# Amino acid transporter (I79_003849) in Cricetulus griseus

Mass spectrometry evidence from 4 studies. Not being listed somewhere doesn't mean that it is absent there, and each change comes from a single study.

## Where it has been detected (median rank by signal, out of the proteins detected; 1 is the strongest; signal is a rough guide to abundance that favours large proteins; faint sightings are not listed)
- CHO-K1 cells	no. 1300 of 4200 (2 studies)
- CHO-K1GS cells	no. 2000 of 4700 (1 study)

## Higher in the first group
- stationary phase (168 h) vs exponential growth phase (96 h) [non-antibody-producing CHO-K1GS cells grown in shake-flask culture]: 2x (n=4)

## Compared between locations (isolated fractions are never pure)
- small extracellular vesicles vs microvesicles, late death phase [Cricetulus griseus CHO-K1 cells]: quantified only in MV late death (n=2)